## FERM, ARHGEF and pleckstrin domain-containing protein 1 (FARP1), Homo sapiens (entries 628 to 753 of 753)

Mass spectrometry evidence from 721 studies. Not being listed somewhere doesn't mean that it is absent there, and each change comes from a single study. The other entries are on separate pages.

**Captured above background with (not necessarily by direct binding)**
- anti-FLAG pull-downs from human DU145 cells | SpCas9-Flag pull-down vs negative control pull-down | 2.5x (n=3)
- neutravidin pull-downs of clicked probe-labeled proteins from human epithelial cancer cells | x-alk-IAA probe with UV vs without UV | 4.1x (n=4)
- anti-ubiquitin-pS65 and control IgG immunoprecipitates from frontal cortex of Alzheimer's disease patients | anti-pS65-Ub IP vs IgG isotype control IP | 7.3x (n=5)
- BirA*-FLAG bait BioID streptavidin pull-downs from human Flp-In T-REx 293 cells | Kir2.1 wild-type BioID vs transmembrane control BioID | 4.6x (n=3)
- streptavidin pull-downs of miniTurbo proximity labelling in human Flp-In T-REx 293 cells | LYN-miniTurbo pull-down vs GFP-miniTurbo, both DMSO | 8.2x (n=3)
- streptavidin pull-downs from human HEK293T cells | miniTurbo-CSNK1G1 (30 min biotin) vs miniTurbo-V5 alone (60 min biotin) | quantified only in CK1γ1 bait (n=3)
- lysates of interferon-treated, differentiated HBV-replicating HepG2H1.3 cells, pulled down with streptavidin beads | single-stranded DNA oligomer 035 pull-down vs beads only | 2.1x (n=4)
- anti-GFP pull-downs from human MCF-7 cells overexpressing GFP-tagged proteins vs anti-GFP pull-downs from human MCF-7 cells overexpressing GFP | GFP-TSPN6 pull-down vs GFP alone | quantified only in GFP-TSPN6 (n=4)
- anti-MFN2 immunoprecipitations from human MShef11 embryonic stem cells vs anti-IgG control immunoprecipitations from human MShef11 embryonic stem cells | MFN2 pull-down vs IgG control pull-down, in wild-type cells | 2x (n=3)
- RNA pull-downs from differentiated primary human skeletal muscle myotubes | TMEM9B-AS1 RNA pull-down vs negative control RNA pull-down | quantified only in TMEM9B-AS1 RNA (n=3)
- anti-FLAG pull-downs from human RCC4 cells | Flag-VHL pull-down vs control pull-down | 2.6x (n=3)

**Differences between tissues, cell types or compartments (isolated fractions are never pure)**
- Homo sapiens | embryonal carcinoma cells vs foreskin fibroblasts | quantified only in Fibroblasts (n=3)
- Homo sapiens | primary adipocytes vs stromal vascular fraction | 2.9x lower (n=7)
- Homo sapiens blood plasma | extracellular vesicles vs neat plasma | 2.7x higher (n=2, technical repeats)
- extracellular vesicles isolated by density gradient from postmortem brain tissue of individuals with Alzheimer's disease | density fraction 4 (endo-lysosomal-enriched EVs) vs fraction 1 (plasma membrane-enriched EVs) | 4.5x higher (n=8)
- extracellular vesicles isolated by density gradient from postmortem brain tissue of individuals with Alzheimer's disease | density fraction 8 vs fraction 1 | 5.9x higher (n=5)
- Homo sapiens cardiac progenitor cells extracellular vesicles | P1 subpopulation vs unfractionated bulk sEVs | 5.7x higher (n=4)
- small extracellular vesicles from human cardiac progenitor cell cultures, SEC-separated | P1 vs P2 subpopulation | 3.8x higher (n=4)
- conditioned medium of human DiFi colorectal cancer cells | exomeres vs extracellular vesicle pellet, 2D culture | quantified only in EV pellet 2D (n=3)
- conditioned medium of human DiFi colorectal cancer cells | supermeres vs extracellular vesicle pellet, 2D culture | quantified only in EV pellet 2D (n=3)
- conditioned medium of human DiFi colorectal cancer cells | exomeres vs extracellular vesicle pellet, 3D culture | quantified only in EV pellet 3D (n=3)
- conditioned medium of human DiFi colorectal cancer cells | supermeres vs extracellular vesicle pellet, 3D culture | quantified only in EV pellet 3D (n=3)
- conditioned medium of human DiFi colorectal cancer cells grown in a 3D hollow-fiber bioreactor | non-vesicular fraction vs small EVs | quantified only in Small EVs (n=4)
- Homo sapiens | embryonic stem cells vs foreskin fibroblasts | quantified only in Fibroblasts (n=3)
- Homo sapiens | fibroblasts vs embryonic stem cells | 2.5x higher (n=3)
- laser-capture microdissected formalin-fixed lung tissue from humans | fibroblastic foci vs IPF alveoli | 2.3x lower (n=12)
- Homo sapiens | fibroblasts vs iPSCs | 2.2x higher (n=3)
- Homo sapiens | foreskin fibroblasts vs H9 embryonic stem cells | 1.7x higher (n=3)
- Homo sapiens | foreskin fibroblasts vs HS980 embryonic stem cells | 1.9x higher (n=3)
- Homo sapiens foreskin fibroblasts | nuclear vs cytoplasmic fraction, mock-infected | 16x higher (n=3)
- Homo sapiens HEK293 cells | plasma membrane vs whole cell lysate | 39x higher (n=3)
- Homo sapiens HEK293F cells | nuclear fraction vs cytoplasmic fraction | 5.1x higher (n=4)
- Homo sapiens | hepatic stellate cells vs hepatocytes | 2.8x lower (n=3)
- Homo sapiens | HepG2 cells vs PH5CH hepatocytes | 11x higher (n=3)
- Homo sapiens | HUVECs vs iPSCs | 2x lower (n=3)
- Homo sapiens | KURAMOCHI vs OVSAHO cells | 1.8x lower (n=6)
- Homo sapiens | KURAMOCHI vs NIHOVCAR3 cells | 3.3x higher (n=6)
- Homo sapiens | KURAMOCHI vs CAOV3 cells | 2.3x higher (n=6)
- Homo sapiens | liver sinusoidal endothelial cells vs hepatocytes | 18x lower (n=3)
- serum-free conditioned medium of human MRC5 lung fibroblasts | extracellular vesicle fraction vs soluble factor fraction | 3.6x higher (n=5)
- human neural stem cells | nucleus vs cytosol | 1.7x higher (n=4)
- Homo sapiens | ductal organoids vs exocrine tissue | 3.8x lower (n=2)
- Homo sapiens | islets vs exocrine tissue, non-pregnant | 1.9x lower (n=6)
- Homo sapiens | stroma vs tumor epithelium | 2.5x higher (n=15)
- Homo sapiens | RKO cells vs iPSCs | 2.3x lower (n=3)
- human SW480 colorectal cancer cells | small extracellular vesicles vs cell lysate | quantified only in SW480 sEV (n=3)
- human SW480 colorectal cancer cells | large extracellular vesicles vs cell lysate | quantified only in SW480 lEV (n=3)
- human SW620 colorectal cancer cells | small extracellular vesicles vs cell lysate | quantified only in SW620 sEV (n=3)
- human SW620 colorectal cancer cells | large extracellular vesicles vs cell lysate | quantified only in SW620 lEV (n=3)
- human SW620 colorectal cancer cells | small membrane-bound remnants vs cell lysate | quantified only in SW620 sMB-R (n=3)
- Homo sapiens trophectoderm stem cells | extruded nanovesicles vs whole cell lysate | 5.9x higher (n=5)
- Homo sapiens trophectoderm stem cells | extracellular vesicles vs whole cell lysate | 340x higher (n=6)
- Homo sapiens | whole adipose tissue vs stromal vascular fraction | 1.9x lower (n=7)

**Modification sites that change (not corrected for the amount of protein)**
- K1003 ubiquitylation (GlyGly on lysine) (Q9Y4F1): left atrial appendage tissue of patients undergoing cardiac valve surgery | atrial fibrillation vs sinus rhythm | 1.5x higher (n=3)
- K345 ubiquitylation (GlyGly on lysine) (Q9Y4F1): left atrial appendage tissue of patients undergoing cardiac valve surgery | atrial fibrillation vs sinus rhythm | 2x higher (n=3)
- S1038 phosphorylation (Q9Y4F1): human cardiac myocytes (HCM) in culture | 10% serum (10 min) vs untreated | 7.2x higher (n=4)
- S1038 phosphorylation (Q9Y4F1): human ML-1 cells | 10% serum (10 min) vs untreated | 12x higher (n=4)
- S1042 phosphorylation (Q9Y4F1): human cardiac myocytes (HCM) in culture | 10% serum (10 min) vs untreated | 1.9x higher (n=4)
- S1042 phosphorylation (Q9Y4F1): human ML-1 cells | 10% serum (10 min) vs untreated | 2.4x higher (n=4)
- S20 phosphorylation (Q9Y4F1): human BT-474 cells | 10% serum (10 min) vs untreated | 8.1x lower (n=4)
- S20 phosphorylation (Q9Y4F1): human DLD-1 cells | 10% serum (10 min) vs untreated | 19x lower (n=4)
- S20 phosphorylation (Q9Y4F1): human HepG2 cells | 10% serum (10 min) vs untreated | 4.6x lower (n=4)
- S20 phosphorylation (Q9Y4F1): human foreskin fibroblast HFF-1 cells | monkeypox virus infection (24 h) vs mock | 3x higher (n=5)
- S20 phosphorylation (Q9Y4F1): human ML-1 cells | 10% serum (10 min) vs untreated | 7.4x lower (n=4)
- S23 phosphorylation (Q9Y4F1): human foreskin fibroblast HFF-1 cells | monkeypox virus infection (24 h) vs mock | quantified only in MPXV 24 h (n=5)
- S23 phosphorylation (Q9Y4F1): differentiated human SGBS adipocytes at day 12 | 2 µM rosiglitazone vs solvent control | 3.1x higher (n=4)
- S23 phosphorylation (Q9Y4F1): differentiated human SGBS adipocytes at day 12 vs human SGBS preadipocytes | differentiated adipocytes (solvent) vs preadipocytes | 4.2x lower (n=4)
- S336 and/or S340 phosphorylation (Q9Y4F1): human iPSC-derived alveolar epithelial type 2 cells carrying doxycycline-inducible KRAS G12D | doxycycline-induced KRAS G12D vs vehicle | 1.5x lower (n=4)
- S336 and/or S340 phosphorylation (Q9Y4F1): human T47D breast cancer cells | BYL719-resistant pools vs parental sensitive cells | 4.4x lower (n=3)
- S340 phosphorylation (Q9Y4F1): human PANC-1 pancreatic carcinoma cells | vvDD-IL2 vaccinia virus infection vs mock | 2.3x higher (n=4)
- S403 phosphorylation (Q9Y4F1): human cardiac myocytes (HCM) in culture | 10% serum (10 min) vs untreated | 3.4x lower (n=4)
- S403 phosphorylation (Q9Y4F1): human DLD-1 cells | 10% serum (10 min) vs untreated | 2.2x lower (n=4)
- S408 phosphorylation (Q9Y4F1): human ML-1 cells | 10% serum (10 min) vs untreated | 3x lower (n=4)
- S418 phosphorylation (Q9Y4F1): human OVCAR5 ovarian cancer cells | cisplatin for 24 h vs untreated, V5-CT45 cells | 1.9x higher (n=4)
- S418 phosphorylation (Q9Y4F1): human RPE-1 retinal pigment epithelial cells | kinase-dead DYRK1A(K188R)-SFB vs wild-type DYRK1A-SFB overexpression | 1.4x higher (n=4)
- S424 phosphorylation (Q9Y4F1): human OVCAR-8 ovarian cancer cells | brigatinib (2.5 µM, 24 h) vs untreated | 2.2x lower (n=3)
- S427 phosphorylation (Q9Y4F1): human HaCaT cells | 10% serum (10 min) vs untreated | 7.7x lower (n=4)
- S427 phosphorylation (Q9Y4F1): human HCT116 cells | Salmonella infection (30 min) vs uninfected | 3.1x lower (n=3)
- S427 phosphorylation (Q9Y4F1): human HCT116 cells | Salmonella infection (2 h) vs uninfected | 1.9x lower (n=3)
- S427 phosphorylation (Q9Y4F1): human HCT116 cells | Salmonella infection for 2 h vs 30 min | 1.6x higher (n=3)
- S427 phosphorylation (Q9Y4F1): left ventricle myocardium of adult humans | advanced heart failure vs non-failing control | 3.3x higher (n=8)
- S427 phosphorylation (Q9Y4F1): human MCF7 breast cancer cells | long-term oestrogen deprivation (LTED) vs estradiol-supplemented wild type | 4.4x higher (n=3)
- S427 phosphorylation (Q9Y4F1): human MCF7 breast cancer cells | long-term estrogen-deprived (LTED) vs parental, both serum-starved and unstimulated | 5.8x higher (n=3)
- S427 phosphorylation (Q9Y4F1): differentiated human SGBS adipocytes at day 12 | 2 µM rosiglitazone vs solvent control | 6.2x lower (n=4)
- S427 phosphorylation (Q9Y4F1): differentiated human SGBS adipocytes at day 12 vs human SGBS preadipocytes | differentiated adipocytes (solvent) vs preadipocytes | 4.3x higher (n=4)
- S427 phosphorylation (Q9Y4F1): human pluripotent stem cells differentiating into cerebral organoids | 4 days vs 0 min of differentiation | 1.6x higher (n=4)
- S427 phosphorylation (Q9Y4F1): human pluripotent stem cells differentiating into cerebral organoids | 8 days vs 0 min of differentiation | 1.9x higher (n=4)
- S433 phosphorylation (Q9Y4F1): human 59M ovarian cancer cells | CT45 siRNA vs control siRNA, untreated | 2.5x higher (n=4)
- S433 phosphorylation (Q9Y4F1): human BT-474 cells | 10% serum (10 min) vs untreated | 4.2x lower (n=4)
- S433 phosphorylation (Q9Y4F1): human retinal pigment epithelial cells | okadaic acid vs untreated | 1.6x lower (n=3)
- S433 phosphorylation (Q9Y4F1): differentiated human SGBS adipocytes at day 12 | 2 µM rosiglitazone vs solvent control | quantified only in solvent (n=4)
- S433 phosphorylation (Q9Y4F1): differentiated human SGBS adipocytes at day 12 vs human SGBS preadipocytes | differentiated adipocytes (solvent) vs preadipocytes | quantified only in solvent (n=4)
- S433 phosphorylation (Q9Y4F1): human pluripotent stem cells differentiating into cerebral organoids | 4 days vs 0 min of differentiation | 1.6x higher (n=4)
- S433 phosphorylation (Q9Y4F1): human pluripotent stem cells differentiating into cerebral organoids | 8 days vs 0 min of differentiation | 2.3x higher (n=4)
- S510 phosphorylation (Q9Y4F1): human ML-1 cells | 10% serum (10 min) vs untreated | 2x lower (n=4)
- S514 phosphorylation (Q9Y4F1): human cardiac myocytes (HCM) in culture | 10% serum (10 min) vs untreated | 4.3x higher (n=4)
- S514 phosphorylation (Q9Y4F1): human ML-1 cells | 10% serum (10 min) vs untreated | 6.6x higher (n=4)
- S514 phosphorylation (Q9Y4F1): human PANC-1 pancreatic carcinoma cells | vvDD-IL2 vaccinia virus infection vs mock | 1.4x higher (n=4)
- S613 phosphorylation (Q9Y4F1): human ML-1 cells | 10% serum (10 min) vs untreated | 2.6x higher (n=4)
- S872 phosphorylation (Q9Y4F1): human ACHN kidney cancer cells with RICTOR shRNA vs human ACHN kidney cancer cells with scrambled shRNA | RICTOR shRNA vs scrambled shRNA, both not irradiated | 2.3x lower (n=4)
- S872 phosphorylation (Q9Y4F1): human ACHN kidney cancer cells with RICTOR shRNA vs human ACHN kidney cancer cells with scrambled shRNA | RICTOR shRNA vs scrambled shRNA, both after ionizing irradiation | 2.4x lower (n=4)
- S872 phosphorylation (Q9Y4F1): human cardiac myocytes (HCM) in culture | 10% serum (10 min) vs untreated | 1.9x higher (n=4)
- S872 phosphorylation (Q9Y4F1): human pluripotent stem cells differentiating into cerebral organoids | 4 days vs 0 min of differentiation | 1.5x higher (n=4)
- S872 phosphorylation (Q9Y4F1): human pluripotent stem cells differentiating into cerebral organoids | 8 days vs 0 min of differentiation | 1.8x higher (n=4)
- S878 phosphorylation (Q9Y4F1): human OVCAR-8 ovarian cancer cells | brigatinib (2.5 µM, 1 h) vs untreated | 1.5x lower (n=3)
- S878 phosphorylation (Q9Y4F1): human OVCAR-8 ovarian cancer cells | brigatinib (2.5 µM, 24 h) vs untreated | 1.9x lower (n=3)
- S889 phosphorylation (Q9Y4F1): human A375 melanoma cells | BRAF inhibitor-resistant vs sensitive A375 cells | 7.3x lower (n=3)
- S889 phosphorylation (Q9Y4F1): differentiated human SGBS adipocytes at day 12 | 2 µM rosiglitazone vs solvent control | 7.8x lower (n=4)
- S889 phosphorylation (Q9Y4F1): human pluripotent stem cells differentiating into cerebral organoids | 4 days vs 0 min of differentiation | 1.8x higher (n=4)
- S889 phosphorylation (Q9Y4F1): human pluripotent stem cells differentiating into cerebral organoids | 8 days vs 0 min of differentiation | 2x higher (n=4)
- S889 phosphorylation (Q9Y4F1): human SW-480 colorectal adenocarcinoma cells | LB-100 (4 µM, 12 h) vs untreated | 1.8x lower (n=4)
- T24 phosphorylation (Q9Y4F1): human cardiac myocytes (HCM) in culture | 10% serum (10 min) vs untreated | 1.7x lower (n=4)
- T24 phosphorylation (Q9Y4F1): human NCI-H358 lung cancer cells | MRTX1257 (72 h) vs DMSO | 1.4x higher (n=4)
- T24 phosphorylation (Q9Y4F1): human MCF7 breast cancer cells | long-term estrogen-deprived (LTED) vs parental, both serum-starved and unstimulated | 6.7x higher (n=3)
- T24 phosphorylation (Q9Y4F1): human ML-1 cells | 10% serum (10 min) vs untreated | 2.5x lower (n=4)
- T24 phosphorylation (Q9Y4F1): human retinal pigment epithelial cells | okadaic acid vs untreated | 1.4x higher (n=3)
- T24 phosphorylation (Q9Y4F1): differentiated human SGBS adipocytes at day 12 | 2 µM rosiglitazone vs solvent control | 3.5x higher (n=4)
- T24 phosphorylation (Q9Y4F1): differentiated human SGBS adipocytes at day 12 vs human SGBS preadipocytes | differentiated adipocytes (solvent) vs preadipocytes | 4.5x lower (n=4)
- T24 phosphorylation (Q9Y4F1): human pluripotent stem cells differentiating into cerebral organoids | 4 days vs 0 min of differentiation | 1.7x higher (n=4)
- T24 phosphorylation (Q9Y4F1): human pluripotent stem cells differentiating into cerebral organoids | 8 days vs 0 min of differentiation | 2.1x higher (n=4)
- T34 phosphorylation (Q9Y4F1): human pluripotent stem cells differentiating into cerebral organoids | 4 days vs 0 min of differentiation | 1.5x higher (n=4)
- T34 phosphorylation (Q9Y4F1): human pluripotent stem cells differentiating into cerebral organoids | 8 days vs 0 min of differentiation | 1.8x higher (n=4)
- T525 phosphorylation (Q9Y4F1): human DLD-1 cells | 10% serum (10 min) vs untreated | 4.5x lower (n=4)
- T525 phosphorylation (Q9Y4F1): human ML-1 cells | 10% serum (10 min) vs untreated | 3.1x lower (n=4)
- T525 phosphorylation (Q9Y4F1): differentiated human SGBS adipocytes at day 12 vs human SGBS preadipocytes | differentiated adipocytes (solvent) vs preadipocytes | quantified only in solvent (n=4)
- T898 phosphorylation (Q9Y4F1): human OVCAR-8 ovarian cancer cells | brigatinib (2.5 µM, 24 h) vs untreated | 3x lower (n=3)